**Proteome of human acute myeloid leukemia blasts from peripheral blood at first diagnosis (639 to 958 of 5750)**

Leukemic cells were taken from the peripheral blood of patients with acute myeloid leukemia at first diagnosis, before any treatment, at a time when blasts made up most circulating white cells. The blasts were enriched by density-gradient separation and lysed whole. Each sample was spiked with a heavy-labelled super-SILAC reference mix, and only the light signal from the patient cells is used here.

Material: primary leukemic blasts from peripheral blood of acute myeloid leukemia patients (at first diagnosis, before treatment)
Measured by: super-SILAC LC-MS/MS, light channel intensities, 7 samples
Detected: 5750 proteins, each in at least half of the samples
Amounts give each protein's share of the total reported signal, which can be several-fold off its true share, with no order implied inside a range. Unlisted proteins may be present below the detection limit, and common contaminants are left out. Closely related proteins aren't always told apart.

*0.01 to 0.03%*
AARS1 (Alanine--tRNA ligase, cytoplasmic); ABCE1 (ATP-binding cassette sub-family E member 1); ABHD10 (Palmitoyl-protein thioesterase ABHD10, mitochondrial); ACAT2 (Acetyl-CoA acetyltransferase, cytosolic); ACTR1A (Alpha-centractin); AGPS (Alkyldihydroxyacetonephosphate synthase, peroxisomal); AK3 (GTP:AMP phosphotransferase AK3, mitochondrial); AKR7A2 (Aflatoxin B1 aldehyde reductase member 2); ALDH2 (Aldehyde dehydrogenase, mitochondrial); ALDH5A1 (Succinate-semialdehyde dehydrogenase, mitochondrial); ALDH6A1 (Methylmalonate-semialdehyde/malonate-semialdehyde dehydrogenase [acylating], mitochondrial); ANKMY2 (Ankyrin repeat and MYND domain-containing protein 2); AP1B1 (AP-1 complex subunit beta-1).
APOBR (Apolipoprotein B receptor); ARCN1 (Coatomer subunit delta); ARHGAP4 (Rho GTPase-activating protein 4); ARHGEF2 (Rho guanine nucleotide exchange factor 2); ARL8B (ADP-ribosylation factor-like protein 8B); ARPC3 (Actin-related protein 2/3 complex subunit 3); ATAD3A (ATPase family AAA domain-containing protein 3A); ATP5MG (ATP synthase F(0) complex subunit g, mitochondrial); ATP6V1B2 (V-type proton ATPase subunit B, brain isoform); BANF1 (Barrier-to-autointegration factor); BCLAF1 (Bcl-2-associated transcription factor 1); BID (BH3-interacting domain death agonist); BLVRB (Flavin reductase (NADPH)).
BUB3 (Mitotic checkpoint protein BUB3); CACYBP (Calcyclin-binding protein); CAD (Multifunctional protein CAD); CAPZA2 (F-actin-capping protein subunit alpha-2); CBR1 (Carbonyl reductase [NADPH] 1); CCAR1 (Cell division cycle and apoptosis regulator protein 1); CD36 (Platelet glycoprotein 4); CD44 (CD44 antigen); CDC37 (Hsp90 co-chaperone Cdc37); CELF2 (CUGBP Elav-like family member 2); CES1 (Liver carboxylesterase 1); CHCHD3 (MICOS complex subunit MIC19); CISD2 (CDGSH iron-sulfur domain-containing protein 2).
CKAP5 (Cytoskeleton-associated protein 5); CLTA (Clathrin light chain A); CNDP2 (Cytosolic non-specific dipeptidase); CNN2 (Calponin-2); CNPY3 (Protein canopy homolog 3); COPE (Coatomer subunit epsilon); COPG2 (Coatomer subunit gamma-2); COTL1 (Coactosin-like protein); COX5B (Cytochrome c oxidase subunit 5B, mitochondrial); COX6C (Cytochrome c oxidase subunit 6C); CPSF7 (Cleavage and polyadenylation specificity factor subunit 7); CPT2 (Carnitine O-palmitoyltransferase 2, mitochondrial); CREG1 (Protein CREG1).
CSK (Tyrosine-protein kinase CSK); CSNK2A1/CSNK2A3 (Casein kinase II subunit alpha); CTBP1 (C-terminal-binding protein 1); CYC1 (Cytochrome c1, heme protein, mitochondrial); CYCS (Cytochrome c); CYRIB (CYFIP-related Rac1 interactor B); DAD1 (Dolichyl-diphosphooligosaccharide--protein glycosyltransferase subunit DAD1); DARS2 (Aspartate--tRNA ligase, mitochondrial); DBNL (Drebrin-like protein); DCTN2 (Dynactin subunit 2); DDX39A (ATP-dependent RNA helicase DDX39A); DDX42 (ATP-dependent RNA helicase DDX42); DDX46 (Probable ATP-dependent RNA helicase DDX46).
DHRS7 (Dehydrogenase/reductase SDR family member 7); DNM2 (Dynamin-2); DOCK8 (Dedicator of cytokinesis protein 8); DPP3 (Dipeptidyl peptidase 3); DPP7 (Dipeptidyl peptidase 2); DPY30 (Protein dpy-30 homolog); DPYSL2 (Dihydropyrimidinase-related protein 2); ECI1 (Enoyl-CoA delta isomerase 1, mitochondrial); EIF2S1 (Eukaryotic translation initiation factor 2 subunit 1); EIF2S3/EIF2S3B (Eukaryotic translation initiation factor 2 subunit 3); EIF3E (Eukaryotic translation initiation factor 3 subunit E); EIF3F (Eukaryotic translation initiation factor 3 subunit F); EIF3M (Eukaryotic translation initiation factor 3 subunit M).
EIF4G1 (Eukaryotic translation initiation factor 4 gamma 1); ELMO1 (Engulfment and cell motility protein 1); ERMP1 (Endoplasmic reticulum metallopeptidase 1); ERP44 (Endoplasmic reticulum resident protein 44); ETHE1 (Persulfide dioxygenase ETHE1, mitochondrial); EWSR1 (RNA-binding protein EWS); FABP5 (Fatty acid-binding protein 5); FAM98B (Protein FAM98B); FARSB (Phenylalanine--tRNA ligase beta subunit); FEN1 (Flap endonuclease 1); FGB (Fibrinogen beta chain); FGG (Fibrinogen gamma chain); FKBP1A (Peptidyl-prolyl cis-trans isomerase FKBP1A).
FKBP5 (Peptidyl-prolyl cis-trans isomerase FKBP5); FLNB (Filamin-B); FNBP1 (Formin-binding protein 1); FSCN1 (Fascin); FTL (Ferritin light chain); G3BP1 (Ras GTPase-activating protein-binding protein 1); GAR1 (H/ACA ribonucleoprotein complex subunit 1); GLG1 (Golgi apparatus protein 1); GLO1 (Lactoylglutathione lyase); GLOD4 (Glyoxalase domain-containing protein 4); GMFG (Glia maturation factor gamma); GMPS (GMP synthase [glutamine-hydrolyzing]); GNB2 (Guanine nucleotide-binding protein G(I)/G(S)/G(T) subunit beta-2).
GNS (N-acetylglucosamine-6-sulfatase); GUSB (Beta-glucuronidase); HCLS1 (Hematopoietic lineage cell-specific protein); HDAC1 (Histone deacetylase 1); HEATR1 (HEAT repeat-containing protein 1); HEXA (Beta-hexosaminidase subunit alpha); HINT1 (Adenosine 5'-monophosphoramidase HINT1); HLA-DRA (HLA class II histocompatibility antigen, DR alpha chain); HNRNPH2 (Heterogeneous nuclear ribonucleoprotein H2); HPRT1 (Hypoxanthine-guanine phosphoribosyltransferase); HSPB1 (Heat shock protein beta-1); HSPH1 (Heat shock protein 105 kDa); HUWE1 (E3 ubiquitin-protein ligase HUWE1).
IFI16 (Gamma-interferon-inducible protein 16); IGKC (Immunoglobulin kappa constant); INPP5D (Phosphatidylinositol 3,4,5-trisphosphate 5-phosphatase 1); IRF2BP2 (Interferon regulatory factor 2-binding protein 2); ITGAL (Integrin alpha-L); ITGAM (Integrin alpha-M); IVD (Isovaleryl-CoA dehydrogenase, mitochondrial); KDM1A (Lysine-specific histone demethylase 1A); KPNA4 (Importin subunit alpha-3); KTN1 (Kinectin); LAMP1 (Lysosome-associated membrane glycoprotein 1); LAMTOR1 (Ragulator complex protein LAMTOR1); LASP1 (LIM and SH3 domain protein 1).
LETM1 (Mitochondrial proton/calcium exchanger protein); LNPEP (Leucyl-cystinyl aminopeptidase); LSM2 (U6 snRNA-associated Sm-like protein LSm2); LSP1 (Lymphocyte-specific protein 1); MACF1 (Microtubule-actin cross-linking factor 1, isoforms 1/2/3/4/5); MAGOHB (Protein mago nashi homolog 2); MAP2K1 (Dual specificity mitogen-activated protein kinase kinase 1); MAP4 (Microtubule-associated protein 4); MAPK1 (Mitogen-activated protein kinase 1); MAPRE1 (Microtubule-associated protein RP/EB family member 1); MBOAT7 (Membrane-bound acylglycerophosphatidylinositol O-acyltransferase MBOAT7); MCCC1 (Methylcrotonoyl-CoA carboxylase subunit alpha, mitochondrial); MCCC2 (Methylcrotonoyl-CoA carboxylase beta chain, mitochondrial).
MECP2 (Methyl-CpG-binding protein 2); MGST1 (Microsomal glutathione S-transferase 1); MOGS (Mannosyl-oligosaccharide glucosidase); MRPL12 (Large ribosomal subunit protein bL12m); MTA2 (Metastasis-associated protein MTA2); MTCH2 (Mitochondrial carrier homolog 2); MTDH (Protein LYRIC); MTREX (Exosome RNA helicase MTR4); MYBBP1A (Myb-binding protein 1A); MYH14 (Myosin-14); MYO1F (Unconventional myosin-If); NACA (Nascent polypeptide-associated complex subunit alpha); NAT10 (RNA cytidine acetyltransferase).
NCBP1 (Nuclear cap-binding protein subunit 1); NDUFA10 (NADH dehydrogenase [ubiquinone] 1 alpha subcomplex subunit 10, mitochondrial); NDUFA9 (NADH dehydrogenase [ubiquinone] 1 alpha subcomplex subunit 9, mitochondrial); NDUFS3 (NADH dehydrogenase [ubiquinone] iron-sulfur protein 3, mitochondrial); NDUFV1 (NADH dehydrogenase [ubiquinone] flavoprotein 1, mitochondrial); NHP2 (H/ACA ribonucleoprotein complex subunit 2); NOMO2/NOMO3 (BOS complex subunit NOMO2); NPEPPS (Puromycin-sensitive aminopeptidase); NSF (Vesicle-fusing ATPase); NUCB2 (Nucleobindin-2); NUP155 (Nuclear pore complex protein Nup155); NUP160 (Nuclear pore complex protein Nup160); NUP205 (Nuclear pore complex protein Nup205).
NUP98 (Nuclear pore complex protein Nup98-Nup96); OLA1 (Obg-like ATPase 1); OXCT1 (Succinyl-CoA:3-ketoacid coenzyme A transferase 1, mitochondrial); PABPN1/BCL2L2 (Polyadenylate-binding protein 2); PAK2 (Serine/threonine-protein kinase PAK 2); PCMT1 (Protein-L-isoaspartate(D-aspartate) O-methyltransferase); PDCD11 (Protein RRP5 homolog); PDS5A (Sister chromatid cohesion protein PDS5 homolog A); PECAM1 (Platelet endothelial cell adhesion molecule); PFKP (ATP-dependent 6-phosphofructokinase, platelet type); PGM1 (Phosphoglucomutase-1); PHGDH (D-3-phosphoglycerate dehydrogenase); PITRM1 (Presequence protease, mitochondrial).
POLR2A (DNA-directed RNA polymerase II subunit RPB1); POLR2B (DNA-directed RNA polymerase II subunit RPB2); PPP2CA (Serine/threonine-protein phosphatase 2A catalytic subunit alpha isoform); PPT1 (Palmitoyl-protein thioesterase 1); PRCP (Lysosomal Pro-X carboxypeptidase); PRPF40A (Pre-mRNA-processing factor 40 homolog A); PRPF6 (Pre-mRNA-processing factor 6); PSIP1 (PC4 and SFRS1-interacting protein); PSMA3 (Proteasome subunit alpha type-3); PSMB2 (Proteasome subunit beta type-2); PSMB3 (Proteasome subunit beta type-3); PSMB4 (Proteasome subunit beta type-4); PSMB8 (Proteasome subunit beta type-8).
PSMC1 (26S proteasome regulatory subunit 4); PSMC2 (26S proteasome regulatory subunit 7); PSMC3 (26S proteasome regulatory subunit 6A); PSMC4 (26S proteasome regulatory subunit 6B); PSMC5 (26S proteasome regulatory subunit 8); PSMC6 (26S proteasome regulatory subunit 10B); PSMD1 (26S proteasome non-ATPase regulatory subunit 1); PSMD11 (26S proteasome non-ATPase regulatory subunit 11); PSMD13 (26S proteasome non-ATPase regulatory subunit 13); PSMD3 (26S proteasome non-ATPase regulatory subunit 3); QARS1 (Glutamine--tRNA ligase); RAB10 (Ras-related protein Rab-10); RAB27A (Ras-related protein Rab-27A).
RAB2A (Ras-related protein Rab-2A); RAB5C (Ras-related protein Rab-5C); RAD21 (Double-strand-break repair protein rad21 homolog); RARS1 (Arginine--tRNA ligase, cytoplasmic); RBM25 (RNA-binding protein 25); RECQL (ATP-dependent DNA helicase Q1); RNASET2 (Ribonuclease T2); RNPEP (Aminopeptidase B); RO60 (RNA-binding protein RO60); RPL19 (Large ribosomal subunit protein eL19); RPL29 (Large ribosomal subunit protein eL29); RPL31 (Large ribosomal subunit protein eL31); RPL34 (Large ribosomal subunit protein eL34).
RPL35A (Large ribosomal subunit protein eL33); RPL38 (Large ribosomal subunit protein eL38); RPS15 (Small ribosomal subunit protein uS19); RPS21 (Small ribosomal subunit protein eS21); RPS24 (Small ribosomal subunit protein eS24); RPS27 (Small ribosomal subunit protein eS27); RPS28 (Small ribosomal subunit protein eS28); RRBP1 (Ribosome-binding protein 1); RRP12 (RRP12-like protein); RSU1 (Ras suppressor protein 1); S100A6 (Protein S100-A6); SACM1L (Phosphatidylinositol-3-phosphatase SAC1); SAE1 (SUMO-activating enzyme subunit 1).
SAP18 (Histone deacetylase complex subunit SAP18); SART3 (Spliceosome associated factor 3, U4/U6 recycling protein); SDHB (Succinate dehydrogenase [ubiquinone] iron-sulfur subunit, mitochondrial); SEC13 (Protein SEC13 homolog); SEC22B (Vesicle-trafficking protein SEC22b); SEC31A (Protein transport protein Sec31A); SEPTIN6 (Septin-6); SERPINB6 (Serpin B6); SF3B6 (Splicing factor 3B subunit 6); SH3BGRL (Adapter SH3BGRL); SHOX2 (Short stature homeobox protein 2); SKP1 (S-phase kinase-associated protein 1); SLC25A1 (Tricarboxylate transport protein, mitochondrial).
SLC25A20 (Mitochondrial carnitine/acylcarnitine carrier protein); SLC25A24 (Mitochondrial adenyl nucleotide antiporter SLC25A24); SMCHD1 (Structural maintenance of chromosomes flexible hinge domain-containing protein 1); SMU1 (WD40 repeat-containing protein SMU1); SNRPA (U1 small nuclear ribonucleoprotein A); SNU13 (NHP2-like protein 1); SNW1 (SNW domain-containing protein 1); SON (Protein SON); SQOR (Sulfide:quinone oxidoreductase, mitochondrial); SRP68 (Signal recognition particle subunit SRP68); SRP72 (Signal recognition particle subunit SRP72); SRPRB (Signal recognition particle receptor subunit beta); SRRM1 (Serine/arginine repetitive matrix protein 1).
SRRM2 (Serine/arginine repetitive matrix protein 2); SRSF9 (Serine/arginine-rich splicing factor 9); SSR1 (Translocon-associated protein subunit alpha); SSR4 (Translocon-associated protein subunit delta); ST13/ST13P5/ST13P4 (Hsc70-interacting protein); STAT3 (Signal transducer and activator of transcription 3); STMN1 (Stathmin); STOML2 (Stomatin-like protein 2, mitochondrial); STT3A (Dolichyl-diphosphooligosaccharide--protein glycosyltransferase subunit STT3A); STXBP2 (Syntaxin-binding protein 2); SUCLA2 (Succinate--CoA ligase [ADP-forming] subunit beta, mitochondrial); SUCLG1 (Succinate--CoA ligase [ADP/GDP-forming] subunit alpha, mitochondrial); SUCLG2 (Succinate--CoA ligase [GDP-forming] subunit beta, mitochondrial).
SUPT5H (Transcription elongation factor SPT5); SURF4 (Surfeit locus protein 4); SYNE1 (Nesprin-1); TAF15 (TATA-binding protein-associated factor 2N); TBXAS1 (Thromboxane-A synthase); TCERG1 (Transcription elongation regulator 1); TCOF1 (Treacle protein); TFRC (Transferrin receptor protein 1); THOC2 (THO complex subunit 2); THRAP3 (Thyroid hormone receptor-associated protein 3); TMOD3 (Tropomodulin-3); TMX1 (Thioredoxin-related transmembrane protein 1); TNPO1 (Transportin-1).
TOMM70 (Mitochondrial import receptor subunit TOM70); TOR1AIP1 (Torsin-1A-interacting protein 1); TP53BP1 (TP53-binding protein 1); TPT1 (Translationally-controlled tumor protein); TRAP1 (Heat shock protein 75 kDa, mitochondrial); TRAPPC13 (Trafficking protein particle complex subunit 13); TSN (Translin); TSPO (Translocator protein); TUBA1C (Tubulin alpha-1C chain); TUBA4A (Tubulin alpha-4A chain); TWF2 (Twinfilin-2); TXN (Thioredoxin); TXNL1 (Thioredoxin-like protein 1).
TXNRD1 (Thioredoxin reductase 1, cytoplasmic); U2SURP (U2 snRNP-associated SURP motif-containing protein); UBA2 (SUMO-activating enzyme subunit 2); UBA3 (NEDD8-activating enzyme E1 catalytic subunit); UBE2I (SUMO-conjugating enzyme UBC9); UBE2L3 (Ubiquitin-conjugating enzyme E2 L3); UBTF (Nucleolar transcription factor 1); UFL1 (E3 UFM1-protein ligase 1); UNC13D (Protein unc-13 homolog D); UPF1 (Regulator of nonsense transcripts 1); UQCRB (Cytochrome b-c1 complex subunit 7); UQCRFS1/UQCRFS1P1 (Cytochrome b-c1 complex subunit Rieske, mitochondrial); USP14 (Ubiquitin carboxyl-terminal hydrolase 14).
USP7 (Ubiquitin carboxyl-terminal hydrolase 7); VAMP8 (Vesicle-associated membrane protein 8); VAT1L (Synaptic vesicle membrane protein VAT-1 homolog-like); WARS1 (Tryptophan--tRNA ligase, cytoplasmic); XPO7 (Exportin-7); YARS1 (Tyrosine--tRNA ligase, cytoplasmic); YBX1 (Y-box-binding protein 1); ZYX (Zyxin).